== Bordetella pertussis tolB, Tol-Pal system protein TolB [Q7VU03] ==

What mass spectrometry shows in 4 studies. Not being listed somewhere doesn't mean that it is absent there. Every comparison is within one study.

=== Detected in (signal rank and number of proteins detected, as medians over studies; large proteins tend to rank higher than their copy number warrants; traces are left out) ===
* cultured cells [rank 65 of 1500 (4 studies, 28 to 91)]

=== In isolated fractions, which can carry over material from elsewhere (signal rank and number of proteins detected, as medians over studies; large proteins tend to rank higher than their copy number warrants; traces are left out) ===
* cultured cells, culture medium [rank 52 of 710 (1 study)]

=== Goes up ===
* iron-depleted vs iron-replete medium, wild type, in Bordetella pertussis Tohama I cultured in Steiner-Scholte medium: 1.8x (n=4)
* iron-depleted vs iron-replete medium, hfq mutant, in Bordetella pertussis Tohama I cultured in Steiner-Scholte medium: 1.7x (n=4)

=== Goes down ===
* 50 mM MgSO4 modulating conditions vs non-modulating conditions, in wild type, in Bordetella pertussis Tohama I cells grown in Stainer-Scholte medium: 1.6x (n=5)